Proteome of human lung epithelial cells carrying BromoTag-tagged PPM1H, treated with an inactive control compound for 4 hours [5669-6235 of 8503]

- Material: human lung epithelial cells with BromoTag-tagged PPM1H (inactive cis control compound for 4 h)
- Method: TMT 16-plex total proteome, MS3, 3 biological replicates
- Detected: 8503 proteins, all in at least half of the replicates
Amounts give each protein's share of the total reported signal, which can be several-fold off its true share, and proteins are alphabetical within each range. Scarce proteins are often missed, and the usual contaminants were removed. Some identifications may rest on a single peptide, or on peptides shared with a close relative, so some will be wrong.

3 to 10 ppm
- ABHD5 – 1-acylglycerol-3-phosphate O-acyltransferase ABHD5
- ACSM3 – Acyl-coenzyme A synthetase ACSM3, mitochondrial
- ACTMAP – Actin maturation protease
- ACTR6 – Actin-related protein 6
- ACVR1 – Activin receptor type-1
- ADGRD1 – Adhesion G-protein coupled receptor D1
- AFG2B – ATPase family gene 2 protein homolog B
- AFTPH – Aftiphilin
- AGAP3 – Arf-GAP with GTPase, ANK repeat and PH domain-containing protein 3
- AGO1 – Protein argonaute-1
- AGO3 – Protein argonaute-3
- ALAS1 – 5-aminolevulinate synthase, non-specific, mitochondrial
- ALG11 – GDP-Man:Man(3)GlcNAc(2)-PP-Dol alpha-1,2-mannosyltransferase
- ALG14 – UDP-N-acetylglucosamine transferase subunit ALG14
- ALKBH2 – DNA oxidative demethylase ALKBH2
- ALKBH6 – Probable RNA/DNA demethylase ALKBH6
- ALS2 – Alsin
- ALX1 – ALX homeobox protein 1
- AMACR – Alpha-methylacyl-CoA racemase
- AMZ2 – Archaemetzincin-2
- ANKMY2 – Ankyrin repeat and MYND domain-containing protein 2
- ANKRD50 – Ankyrin repeat domain-containing protein 50
- ANKS3 – Ankyrin repeat and SAM domain-containing protein 3
- ANXA10 – Annexin A10
- AP1S2 – AP-1 complex subunit sigma-2
- AP4B1 – AP-4 complex subunit beta-1
- APAF1 – Apoptotic protease-activating factor 1
- APC – Adenomatous polyposis coli protein
- APOBEC3C – DNA dC->dU-editing enzyme APOBEC-3C
- ARB2A – Cotranscriptional regulator ARB2A
- AREG – Amphiregulin
- ARFGEF3 – Brefeldin A-inhibited guanine nucleotide-exchange protein 3
- ARHGAP21 – Rho GTPase-activating protein 21
- ARL15 – ADP-ribosylation factor-like protein 15
- ARL5B – ADP-ribosylation factor-like protein 5B
- ARRDC1 – Arrestin domain-containing protein 1
- AS3MT – Arsenite methyltransferase
- ASAP1 – Arf-GAP with SH3 domain, ANK repeat and PH domain-containing protein 1
- ASB1 – Ankyrin repeat and SOCS box protein 1
- ATAD2B – ATPase family AAA domain-containing protein 2B
- ATF1 – Cyclic AMP-dependent transcription factor ATF-1
- ATG101 – Autophagy-related protein 101
- ATG13 – Autophagy-related protein 13
- ATG2A – Autophagy-related protein 2 homolog A
- ATL1 – Atlastin-1
- ATP11C – Phospholipid-transporting ATPase IG
- ATP6V0C – V-type proton ATPase 16 kDa proteolipid subunit c
- ATXN1L – Ataxin-1-like
- ATXN3 – Ataxin-3
- B3GNT3 – N-acetyllactosaminide beta-1,3-N-acetylglucosaminyltransferase 3
- B4GALT7 – Beta-1,4-galactosyltransferase 7
- BAD – Bcl2-associated agonist of cell death
- BAZ2B – Bromodomain adjacent to zinc finger domain protein 2B
- BBS4 – BBSome complex member BBS4
- BCAS3 – BCAS3 microtubule associated cell migration factor
- BCR – Breakpoint cluster region protein
- BLM – RecQ-like DNA helicase BLM
- BRD8 – Bromodomain-containing protein 8
- BRF1 – Transcription factor IIIB 90 kDa subunit
- BRMS1 – Breast cancer metastasis-suppressor 1
- BTBD1 – BTB/POZ domain-containing protein 1
- BTN2A1 – Butyrophilin subfamily 2 member A1
- BUB1B – Mitotic checkpoint serine/threonine-protein kinase BUB1 beta
- BUD13 – BUD13 homolog
- C12orf57 – Protein C10
- C15orf40 – UPF0235 protein C15orf40
- C18orf21 – UPF0711 protein C18orf21
- C19orf47 – Uncharacterized protein C19orf47
- C1orf167 – Uncharacterized protein C1orf167
- C2orf72 – Uncharacterized protein C2orf72
- C3orf38 – Uncharacterized protein C3orf38
- CA9 – Carbonic anhydrase 9
- CAMLG – Guided entry of tail-anchored proteins factor CAMLG
- CAMSAP1 – Calmodulin-regulated spectrin-associated protein 1
- CAMSAP3 – Calmodulin-regulated spectrin-associated protein 3
- CASP4 – Caspase-4
- CASP9 – Caspase-9
- CCDC117 – Coiled-coil domain-containing protein 117
- CCDC174 – Coiled-coil domain-containing protein 174
- CCDC77 – Coiled-coil domain-containing protein 77
- CCDC85C – Coiled-coil domain-containing protein 85C
- CCDC88A – Girdin
- CCDC9B – Coiled-coil domain-containing protein 9B
- CCM2 – Cerebral cavernous malformations 2 protein
- CCNL2 – Cyclin-L2
- CD302 – CD302 antigen
- CDCA3 – Cell division cycle-associated protein 3
- CDK17 – Cyclin-dependent kinase 17
- CDKL5 – Cyclin-dependent kinase-like 5
- CDKN1B – Cyclin-dependent kinase inhibitor 1B
- CDKN2AIPNL – CDKN2AIP N-terminal-like protein
- CDR2 – Cerebellar degeneration-related protein 2
- CENPC – Centromere protein C
- CEP120 – Centrosomal protein of 120 kDa
- CEP170B – Centrosomal protein of 170 kDa protein B
- CEP20 – Centrosomal protein 20
- CERS5 – Ceramide synthase 5
- CFAP418 – Cilia- and flagella-associated protein 418
- CFH – Complement factor H
- CHEK1 – Serine/threonine-protein kinase Chk1
- CHML – Rab proteins geranylgeranyltransferase component A 2
- CHPT1 – Cholinephosphotransferase 1
- CHTF18 – Chromosome transmission fidelity protein 18 homolog
- CIB1 – Calcium and integrin-binding protein 1
- CINP – Cyclin-dependent kinase 2-interacting protein
- CIZ1 – Cip1-interacting zinc finger protein
- CLK1 – Dual specificity protein kinase CLK1
- CNEP1R1 – Nuclear envelope phosphatase-regulatory subunit 1
- CNIH4 – Protein cornichon homolog 4
- CNOT6L – CCR4-NOT transcription complex subunit 6-like
- CNPY4 – Protein canopy homolog 4
- CNTNAP3 – Contactin-associated protein-like 3
- COL3A1 – Collagen alpha-1(III) chain
- CORO2A – Coronin-2A
- COX14 – Cytochrome c oxidase assembly protein COX14
- CP – Ceruloplasmin
- CPNE2 – Copine-2
- CRBN – Protein cereblon
- CRCP – DNA-directed RNA polymerase III subunit RPC9
- CREBBP – CREB-binding protein
- CRLS1 – Cardiolipin synthase (CMP-forming)
- CUEDC1 – CUE domain-containing protein 1
- CWC25 – Pre-mRNA-splicing factor CWC25 homolog
- CWF19L2 – CWF19-like protein 2
- CYB5R4 – Cytochrome b5 reductase 4
- CYP4F3 – Cytochrome P450 4F3
- CYTH1 – Cytohesin-1
- CYTH3 – Cytohesin-3
- DALRD3 – DALR anticodon-binding domain-containing protein 3
- DAXX – Death domain-associated protein 6
- DCDC2 – Doublecortin domain-containing protein 2
- DENND3 – DENN domain-containing protein 3
- DHX40 – Probable ATP-dependent RNA helicase DHX40
- DMTN – Dematin
- DMXL2 – DmX-like protein 2
- DNA2 – DNA replication ATP-dependent helicase/nuclease DNA2
- DNAH5 – Dynein axonemal heavy chain 5
- DNAJC16 – DnaJ homolog subfamily C member 16
- DPH2 – 2-(3-amino-3-carboxypropyl)histidine synthase subunit 2
- DPH6 – Diphthine--ammonia ligase
- DSN1 – Kinetochore-associated protein DSN1 homolog
- DTD2 – D-aminoacyl-tRNA deacylase 2
- DTX3L – E3 ubiquitin-protein ligase DTX3L
- DUS1L – tRNA-dihydrouridine(16/17) synthase [NAD(P)(+)]-like
- DYM – Dymeclin
- DYNC2I2 – Cytoplasmic dynein 2 intermediate chain 2
- E2F4 – Transcription factor E2F4
- EDEM3 – ER degradation-enhancing alpha-mannosidase-like protein 3
- EHD3 – EH domain-containing protein 3
- EIF2AK4 – eIF-2-alpha kinase GCN2
- EIF4ENIF1 – Eukaryotic translation initiation factor 4E transporter
- ELL – RNA polymerase II elongation factor ELL
- ELOVL1 – Very long chain fatty acid elongase 1
- ELOVL7 – Very long chain fatty acid elongase 7
- ELP5 – Elongator complex protein 5
- EMB – Embigin
- EMC9 – ER membrane protein complex subunit 9
- EMSY – BRCA2-interacting transcriptional repressor EMSY
- ENTPD4 – Ectonucleoside triphosphate diphosphohydrolase 4
- EOGT – EGF domain-specific O-linked N-acetylglucosamine transferase
- EPG5 – Ectopic P granules protein 5 homolog
- ERCC6 – DNA excision repair protein ERCC-6
- ERICH5 – Glutamate-rich protein 5
- ERRFI1 – ERBB receptor feedback inhibitor 1
- ESRRA – Steroid hormone receptor ERR1
- ESS2 – Splicing factor ESS-2 homolog
- FAM111A – Serine protease FAM111A
- FAM133B – Protein FAM133B
- FAM174A – Membrane protein FAM174A
- FASTKD3 – FAST kinase domain-containing protein 3, mitochondrial
- FBXL12 – F-box/LRR-repeat protein 12
- FBXL2 – F-box/LRR-repeat protein 2
- FBXO11 – F-box only protein 11
- FBXO17 – F-box only protein 17
- FBXO21 – F-box only protein 21
- FBXO38 – F-box only protein 38
- FBXO45 – F-box/SPRY domain-containing protein 1
- FBXW11 – F-box/WD repeat-containing protein 11
- FCSK – L-fucose kinase
- FDX2 – Ferredoxin-2, mitochondrial
- FHL3 – Four and a half LIM domains protein 3
- FIGNL1 – Fidgetin-like protein 1
- FNBP1 – Formin-binding protein 1
- FOXA2 – Hepatocyte nuclear factor 3-beta
- FOXJ3 – Forkhead box protein J3
- FRA10AC1 – Protein FRA10AC1
- FRMD8 – FERM domain-containing protein 8
- FURIN – Furin
- GALNT14 – Polypeptide N-acetylgalactosaminyltransferase 14
- GBA2 – Non-lysosomal glucosylceramidase
- GLUD2 – Glutamate dehydrogenase 2, mitochondrial
- GMEB1 – Glucocorticoid modulatory element-binding protein 1
- GNPTAB – N-acetylglucosamine-1-phosphotransferase subunits alpha/beta
- GPAT4 – Glycerol-3-phosphate acyltransferase 4
- GPD1 – Glycerol-3-phosphate dehydrogenase [NAD(+)], cytoplasmic
- GPS2 – G protein pathway suppressor 2
- GRK6 – G protein-coupled receptor kinase 6
- GSTM3 – Glutathione S-transferase Mu 3
- GTF3A – Transcription factor IIIA
- GXYLT1 – Glucoside xylosyltransferase 1
- HAUS2 – HAUS augmin-like complex subunit 2
- HAUS4 – HAUS augmin-like complex subunit 4
- HAUS7 – HAUS augmin-like complex subunit 7
- HECTD3 – E3 ubiquitin-protein ligase HECTD3
- HERPUD2 – Homocysteine-responsive endoplasmic reticulum-resident ubiquitin-like domain member 2 protein
- HEXIM2 – Protein HEXIM2
- HGSNAT – Heparan-alpha-glucosaminide N-acetyltransferase
- HINT3 – Adenosine 5'-monophosphoramidase HINT3
- HMCN1 – Hemicentin-1
- HMG20B – SWI/SNF-related matrix-associated actin-dependent regulator of chromatin subfamily E member 1-related
- HMGXB4 – HMG domain-containing protein 4
- HNF1B – Hepatocyte nuclear factor 1-beta
- HOOK2 – Protein Hook homolog 2
- HPDL – 4-hydroxyphenylpyruvate dioxygenase-like protein
- HPS5 – BLOC-2 complex member HPS5
- HSCB – Iron-sulfur cluster co-chaperone protein HscB
- HYCC1 – Hyccin
- ICE2 – Little elongation complex subunit 2
- IFIT1 – Antiviral innate immune response effector IFIT1
- IFRD2 – Interferon-related developmental regulator 2
- IFT172 – Intraflagellar transport protein 172 homolog
- IFT70B – Intraflagellar transport protein 70B
- IGFBP6 – Insulin-like growth factor-binding protein 6
- IL10RA – Interleukin-10 receptor subunit alpha
- INAVA – Innate immunity activator protein
- IQSEC1 – IQ motif and SEC7 domain-containing protein 1
- IRF2 – Interferon regulatory factor 2
- ITFG2 – KICSTOR complex protein ITFG2
- ITPKC – Inositol-trisphosphate 3-kinase C
- JAK1 – Tyrosine-protein kinase JAK1
- JUNB – Transcription factor JunB
- KANSL3 – KAT8 regulatory NSL complex subunit 3
- KAT2A – Histone acetyltransferase KAT2A
- KAT6A – Histone acetyltransferase KAT6A
- KATNB1 – Katanin p80 WD40 repeat-containing subunit B1
- KBTBD4 – Kelch repeat and BTB domain-containing protein 4
- KHDC4 – KH homology domain-containing protein 4
- KHK – Ketohexokinase
- KIAA1217 – Sickle tail protein homolog
- KIAA1671 – Uncharacterized protein KIAA1671
- KIF18A – Kinesin-like protein KIF18A
- KLF13 – Krueppel-like factor 13
- KLF5 – Krueppel-like factor 5
- KLHL42 – Kelch-like protein 42
- KMT2D – Histone-lysine N-methyltransferase 2D
- KNSTRN – Small kinetochore-associated protein
- L1RE1 – LINE-1 retrotransposable element ORF1 protein
- L3MBTL2 – Lethal(3)malignant brain tumor-like protein 2
- LARP1B – La-related protein 1B
- LENG9 – Leukocyte receptor cluster member 9
- LMF1 – Lipase maturation factor 1
- LPIN1 – Phosphatidate phosphatase LPIN1
- LRP5 – Low-density lipoprotein receptor-related protein 5
- LRP6 – Low-density lipoprotein receptor-related protein 6
- LRRC14 – Leucine-rich repeat-containing protein 14
- LRRC8D – Volume-regulated anion channel subunit LRRC8D
- LTO1 – Protein LTO1 homolog
- LYRM1 – LYR motif-containing protein 1
- LZTFL1 – Leucine zipper transcription factor-like protein 1
- MACO1 – Macoilin
- MAGI3 – Membrane-associated guanylate kinase, WW and PDZ domain-containing protein 3
- MALSU1 – Mitochondrial assembly of ribosomal large subunit protein 1
- MAP3K1 – Mitogen-activated protein kinase kinase kinase 1
- MAP4K3 – Mitogen-activated protein kinase kinase kinase kinase 3
- MAP7D3 – MAP7 domain-containing protein 3
- MAPKAP1 – Target of rapamycin complex 2 subunit MAPKAP1
- MARF1 – Meiosis regulator and mRNA stability factor 1
- MARK3 – MAP/microtubule affinity-regulating kinase 3
- MBD1 – Methyl-CpG-binding domain protein 1
- MCM8 – DNA helicase MCM8
- MED19 – Mediator of RNA polymerase II transcription subunit 19
- METTL21A – Protein N-lysine methyltransferase METTL21A
- METTL2A – tRNA N(3)-cytidine methyltransferase METTL2A
- MGRN1 – E3 ubiquitin-protein ligase MGRN1
- MICOS10 – MICOS complex subunit MIC10
- MIS12 – Protein MIS12 homolog
- MKLN1 – Muskelin
- MKRN1 – E3 ubiquitin-protein ligase makorin-1
- MLLT11 – Protein AF1q
- MLX – Max-like protein X
- MMP7 – Matrilysin
- MND1 – Meiotic nuclear division protein 1 homolog
- MON1B – Vacuolar fusion protein MON1 homolog B
- MORC3 – MORC family CW-type zinc finger protein 3
- MPDU1 – Mannose-P-dolichol utilization defect 1 protein
- MRTFA – Myocardin-related transcription factor A
- MSRB2 – Methionine-R-sulfoxide reductase B2, mitochondrial
- MST1R – Macrophage-stimulating protein receptor
- MT-CYB – Cytochrome b
- MTG2 – Mitochondrial ribosome-associated GTPase 2
- MTHFR – Methylenetetrahydrofolate reductase (NADPH)
- MTIF3 – Translation initiation factor IF-3, mitochondrial
- MTO1 – 5-taurinomethyluridine-[tRNA] synthase subunit MTO1, mitochondrial
- MVB12A – Multivesicular body subunit 12A
- MYL4 – Myosin light chain 4
- MYL6B – Myosin light chain 6B
- MYO1F – Unconventional myosin-If
- N4BP1 – NEDD4-binding protein 1
- NAB1 – NGFI-A-binding protein 1
- NAT1 – Arylamine N-acetyltransferase 1
- NAV1 – Neuron navigator 1
- NDRG1 – Protein NDRG1
- NDRG2 – Protein NDRG2
- NECTIN1 – Nectin-1
- NFAT5 – Nuclear factor of activated T-cells 5
- NFYA – Nuclear transcription factor Y subunit alpha
- NGRN – Neugrin
- NIPA1 – Magnesium transporter NIPA1
- NKIRAS1 – NF-kappa-B inhibitor-interacting Ras-like protein 1
- NLRX1 – NLR family member X1
- NUDT16 – U8 snoRNA-decapping enzyme
- NUDT8 – Mitochondrial coenzyme A diphosphatase NUDT8
- NUF2 – Kinetochore protein Nuf2
- NXNL1 – Nucleoredoxin-like protein 1
- OBI1 – ORC ubiquitin ligase 1
- OFD1 – Centriole and centriolar satellite protein OFD1
- OMA1 – Metalloendopeptidase OMA1, mitochondrial
- ORC1 – Origin recognition complex subunit 1
- ORC6 – Origin recognition complex subunit 6
- OSBPL2 – Oxysterol-binding protein-related protein 2
- OXNAD1 – Oxidoreductase NAD-binding domain-containing protein 1
- PACC1 – Proton-activated chloride channel
- PALM2AKAP2 – PALM2-AKAP2 fusion protein
- PANK3 – Pantothenate kinase 3
- PARS2 – Probable proline--tRNA ligase, mitochondrial
- PAXIP1 – PAX-interacting protein 1
- PBX1 – Pre-B-cell leukemia transcription factor 1
- PDF – Peptide deformylase, mitochondrial
- PDK3 – [Pyruvate dehydrogenase (acetyl-transferring)] kinase isozyme 3, mitochondrial
- PDRG1 – p53 and DNA damage-regulated protein 1
- PDSS2 – All trans-polyprenyl-diphosphate synthase PDSS2
- PEAK1 – Inactive tyrosine-protein kinase PEAK1
- PEX26 – Peroxisome assembly protein 26
- PHAF1 – Phagosome assembly factor 1
- PHC3 – Polyhomeotic-like protein 3
- PHF23 – PHD finger protein 23
- PHKA1 – Phosphorylase b kinase regulatory subunit alpha, skeletal muscle isoform
- PHKA2 – Phosphorylase b kinase regulatory subunit alpha, liver isoform
- PHLDB1 – Pleckstrin homology-like domain family B member 1
- PI4K2B – Phosphatidylinositol 4-kinase type 2-beta
- PI4KB – Phosphatidylinositol 4-kinase beta
- PIAS1 – E3 SUMO-protein ligase PIAS1
- PIK3CB – Phosphatidylinositol 4,5-bisphosphate 3-kinase catalytic subunit beta isoform
- PIK3R2 – Phosphatidylinositol 3-kinase regulatory subunit beta
- PIP5K1A – Phosphatidylinositol 4-phosphate 5-kinase type-1 alpha
- PJA2 – E3 ubiquitin-protein ligase Praja-2
- PLCG2 – 1-phosphatidylinositol 4,5-bisphosphate phosphodiesterase gamma-2
- PLPP3 – Phospholipid phosphatase 3
- PLPP6 – Polyisoprenoid diphosphate/phosphate phosphohydrolase PLPP6
- PLXNA1 – Plexin-A1
- PLXNB1 – Plexin-B1
- PMF1 – Polyamine-modulated factor 1
- PMM1 – Phosphomannomutase 1
- PNPLA2 – Patatin-like phospholipase domain-containing protein 2
- POC1B – POC1 centriolar protein homolog B
- PODXL – Podocalyxin
- POGLUT2 – Protein O-glucosyltransferase 2
- POLG2 – DNA polymerase subunit gamma-2
- POLQ – DNA polymerase theta
- POLR3K – DNA-directed RNA polymerase III subunit RPC10
- PPP1R14A – Protein phosphatase 1 regulatory subunit 14A
- PPP1R35 – Protein phosphatase 1 regulatory subunit 35
- PPP6R2 – Serine/threonine-protein phosphatase 6 regulatory subunit 2
- PRUNE1 – Exopolyphosphatase PRUNE1
- PRXL2B – Prostamide/prostaglandin F synthase
- PTEN – Phosphatidylinositol 3,4,5-trisphosphate 3-phosphatase and dual-specificity protein phosphatase PTEN
- PTPRJ – Receptor-type tyrosine-protein phosphatase eta
- PTTG1 – Securin
- PUSL1 – tRNA pseudouridine synthase-like 1
- PXMP2 – Peroxisomal membrane protein 2
- Q6ZSR9 – Uncharacterized protein FLJ45252
- RABGAP1L – Rab GTPase-activating protein 1-like
- RABIF – Guanine nucleotide exchange factor MSS4
- RAD17 – Cell cycle checkpoint protein RAD17
- RAD51AP1 – RAD51-associated protein 1
- RAD54B – DNA repair and recombination protein RAD54B
- RAD9A – Cell cycle checkpoint control protein RAD9A
- RALGPS2 – Ras-specific guanine nucleotide-releasing factor RalGPS2
- RANBP6 – Ran-binding protein 6
- RANGRF – Ran guanine nucleotide release factor
- RASA2 – Ras GTPase-activating protein 2
- RB1CC1 – RB1-inducible coiled-coil protein 1
- RBM24 – RNA-binding protein 24
- RBPJ – Recombining binding protein suppressor of hairless
- RC3H1 – Roquin-1
- RCE1 – CAAX prenyl protease 2
- RHBDD1 – Rhomboid-related protein 4
- RIN2 – Ras and Rab interactor 2
- RIOK3 – Serine/threonine-protein kinase RIO3
- RIPK2 – Receptor-interacting serine/threonine-protein kinase 2
- RNF220 – E3 ubiquitin-protein ligase RNF220
- RNF31 – E3 ubiquitin-protein ligase RNF31
- ROGDI – Protein rogdi homolog
- RP1 – Oxygen-regulated protein 1
- RPAP2 – Putative RNA polymerase II subunit B1 CTD phosphatase RPAP2
- RPP21 – Ribonuclease P protein subunit p21
- RPUSD4 – Pseudouridylate synthase RPUSD4, mitochondrial
- RREB1 – Ras-responsive element-binding protein 1
- RUFY2 – RUN and FYVE domain-containing protein 2
- RUSC1 – AP-4 complex accessory subunit RUSC1
- RXRA – Retinoic acid receptor RXR-alpha
- RXRB – Retinoic acid receptor RXR-beta
- S100A3 – Protein S100-A3
- SAC3D1 – SAC3 domain-containing protein 1
- SAMD8 – Sphingomyelin synthase-related protein 1
- SCML2 – Sex comb on midleg-like protein 2
- SEL1L3 – Protein sel-1 homolog 3
- SELENOO – Protein adenylyltransferase SelO, mitochondrial
- SEMA4G – Semaphorin-4G
- SESTD1 – SEC14 domain and spectrin repeat-containing protein 1
- SETX – Probable helicase senataxin
- SEZ6L2 – Seizure 6-like protein 2
- SFT2D3 – Vesicle transport protein SFT2C
- SFXN2 – Sideroflexin-2
- SGSH – N-sulphoglucosamine sulphohydrolase
- SH2D3A – SH2 domain-containing protein 3A
- SH3D19 – SH3 domain-containing protein 19
- SIPA1L1 – Signal-induced proliferation-associated 1-like protein 1
- SIRT6 – NAD-dependent protein deacylase sirtuin-6
- SKA3 – Spindle and kinetochore-associated protein 3
- SLAIN2 – SLAIN motif-containing protein 2
- SLC15A4 – Solute carrier family 15 member 4
- SLC19A1 – Reduced folate transporter
- SLC1A4 – Neutral amino acid transporter A
- SLC25A17 – Peroxisomal membrane protein PMP34
- SLC25A36 – Solute carrier family 25 member 36
- SLC30A9 – Proton-coupled zinc antiporter SLC30A9, mitochondrial
- SLC35A1 – CMP-sialic acid transporter
- SLC41A3 – Solute carrier family 41 member 3
- SLC4A4 – Electrogenic sodium bicarbonate cotransporter 1
- SLC9A6 – Sodium/hydrogen exchanger 6
- SLPI – Antileukoproteinase
- SMARCAL1 – SWI/SNF-related matrix-associated actin-dependent regulator of chromatin subfamily A-like protein 1
- SMG5 – Nonsense-mediated mRNA decay factor SMG5
- SNAP47 – Synaptosomal-associated protein 47
- SNCA – Alpha-synuclein
- SNTB1 – Beta-1-syntrophin
- SNX13 – Sorting nexin-13
- SNX14 – Sorting nexin-14
- SNX33 – Sorting nexin-33
- SORL1 – Sortilin-related receptor
- SORT1 – Sortilin
- SPDL1 – Protein Spindly
- SPINDOC – Spindlin interactor and repressor of chromatin-binding protein
- SPOUT1 – 28S rRNA (uridine-N(3))-methyltransferase
- SPP1 – Osteopontin
- SREBF1 – Sterol regulatory element-binding protein 1
- SRR – Serine racemase
- ST3GAL1 – CMP-N-acetylneuraminate-beta-galactosamide-alpha-2,3-sialyltransferase 1
- ST8SIA4 – CMP-N-acetylneuraminate-poly-alpha-2,8-sialyltransferase
- STARD7 – StAR-related lipid transfer protein 7, mitochondrial
- STK16 – Serine/threonine-protein kinase 16
- STK35 – Serine/threonine-protein kinase 35
- STX6 – Syntaxin-6
- SYF2 – Pre-mRNA-splicing factor SYF2
- SYNGR3 – Synaptogyrin-3
- SYNJ2 – Synaptojanin-2
- SYTL1 – Synaptotagmin-like protein 1
- TAB2 – TGF-beta-activated kinase 1 and MAP3K7-binding protein 2
- TADA3 – Transcriptional adapter 3
- TAF2 – Transcription initiation factor TFIID subunit 2
- TAF4 – Transcription initiation factor TFIID subunit 4
- TAF5 – Transcription initiation factor TFIID subunit 5
- TAF7 – Transcription initiation factor TFIID subunit 7
- TAFAZZIN – Tafazzin
- TANC2 – Protein TANC2
- TAOK2 – Serine/threonine-protein kinase TAO2
- TAPT1 – Transmembrane anterior posterior transformation protein 1 homolog
- TARS3 – Threonine--tRNA ligase 2, cytoplasmic
- TASP1 – Threonine aspartase 1
- TBC1D2B – TBC1 domain family member 2B
- TBC1D8 – TBC1 domain family member 8
- TDP1 – Tyrosyl-DNA phosphodiesterase 1
- TDRD7 – Tudor domain-containing protein 7
- TEFM – Transcription elongation factor, mitochondrial
- TENM3 – Teneurin-3
- TFAP4 – Transcription factor AP-4
- TGFB1 – Transforming growth factor beta-1 proprotein
- THSD4 – Thrombospondin type-1 domain-containing protein 4
- TJP2 – Tight junction protein 2
- TM7SF2 – Delta(14)-sterol reductase TM7SF2
- TMCO6 – Transmembrane and coiled-coil domain-containing protein 6
- TMEM14C – Transmembrane protein 14C
- TMEM151A – Transmembrane protein 151A
- TMEM181 – Transmembrane protein 181
- TMEM184C – Transmembrane protein 184C
- TMEM238 – Transmembrane protein 238
- TMEM258 – Dolichyl-diphosphooligosaccharide--protein glycosyltransferase subunit TMEM258
- TMEM51 – Transmembrane protein 51
- TMEM68 – DGAT1/2-independent enzyme synthesizing storage lipids
- TMEM9B – Transmembrane protein 9B
- TMF1 – TATA element modulatory factor
- TNFAIP1 – BTB/POZ domain-containing adapter for CUL3-mediated RhoA degradation protein 2
- TNFRSF10B – Tumor necrosis factor receptor superfamily member 10B
- TNIP1 – TNFAIP3-interacting protein 1
- TNIP2 – TNFAIP3-interacting protein 2
- TNS2 – Tensin-2
- TOPBP1 – DNA topoisomerase 2-binding protein 1
- TPBG – Trophoblast glycoprotein
- TRAF3IP1 – TRAF3-interacting protein 1
- TRIM11 – E3 ubiquitin-protein ligase TRIM11
- TRIM27 – Zinc finger protein RFP
- TRIM31 – E3 ubiquitin-protein ligase TRIM31
- TRIM41 – E3 ubiquitin-protein ligase TRIM41
- TRIM68 – E3 ubiquitin-protein ligase TRIM68
- TRIML2 – Probable E3 ubiquitin-protein ligase TRIML2
- TRMU – Mitochondrial tRNA-specific 2-thiouridylase 1
- TSC2 – Tuberin
- TTC28 – Tetratricopeptide repeat protein 28
- TTC7A – Tetratricopeptide repeat protein 7A
- TTC7B – Tetratricopeptide repeat protein 7B
- TTK – Dual specificity protein kinase TTK
- TTL – Tubulin--tyrosine ligase
- TUBB8B – Tubulin beta 8B
- TUBGCP6 – Gamma-tubulin complex component 6
- TUSC1 – Tumor suppressor candidate gene 1 protein
- TXNIP – Thioredoxin-interacting protein
- TXNL4B – Thioredoxin-like protein 4B
- TYSND1 – Peroxisomal leader peptide-processing protease
- U2AF1L4 – Splicing factor U2AF 26 kDa subunit
- UBASH3A – Ubiquitin-associated and SH3 domain-containing protein A
- UBXN8 – UBX domain-containing protein 8
- UGT8 – 2-hydroxyacylsphingosine 1-beta-galactosyltransferase
- UIMC1 – BRCA1-A complex subunit RAP80
- UNK – RING finger protein unkempt homolog
- USP46 – Ubiquitin carboxyl-terminal hydrolase 46
- VAMP2 – Vesicle-associated membrane protein 2
- VMA22 – Vacuolar ATPase assembly protein VMA22
- VNN1 – Pantetheinase
- VPS37B – Vacuolar protein sorting-associated protein 37B
- VPS39 – Vam6/Vps39-like protein
- VPS72 – Vacuolar protein sorting-associated protein 72 homolog
- VSIR – V-type immunoglobulin domain-containing suppressor of T-cell activation
- WDCP – WD repeat and coiled-coil-containing protein
- WDFY3 – WD repeat and FYVE domain-containing protein 3
- WDR20 – WD repeat-containing protein 20
- WDR45 – WD repeat domain phosphoinositide-interacting protein 4
- WDR54 – WD repeat-containing protein 54
- WDR76 – WD repeat-containing protein 76
- WIPI1 – WD repeat domain phosphoinositide-interacting protein 1
- WIZ – Protein Wiz
- WRAP53 – Telomerase Cajal body protein 1
- WWC1 – Protein KIBRA
- WWC3 – Protein WWC3
- XXYLT1 – Xyloside xylosyltransferase 1
- YAE1 – Protein YAE1 homolog
- YAF2 – YY1-associated factor 2
- YIF1B – Protein YIF1B
- ZBTB38 – Zinc finger and BTB domain-containing protein 38
- ZC3H12A – Endoribonuclease ZC3H12A
- ZCCHC4 – rRNA N(6)-adenosine-methyltransferase ZCCHC4
- ZDHHC20 – Palmitoyltransferase ZDHHC20
- ZFYVE27 – Protrudin
- ZGPAT – Zinc finger CCCH-type with G patch domain-containing protein
- ZHX2 – Zinc fingers and homeoboxes protein 2
- ZNF217 – Zinc finger protein 217
- ZNF384 – Zinc finger protein 384
- ZNF385A – Zinc finger protein 385A
- ZNF460 – Zinc finger protein 460
- ZNF48 – Zinc finger protein 48
- ZNF524 – Zinc finger protein 524
- ZNF574 – Zinc finger protein 574
- ZNF592 – Zinc finger protein 592
- ZNF618 – Zinc finger protein 618
- ZNF768 – Zinc finger protein 768
- ZNHIT3 – Zinc finger HIT domain-containing protein 3
- ZZEF1 – Zinc finger ZZ-type and EF-hand domain-containing protein 1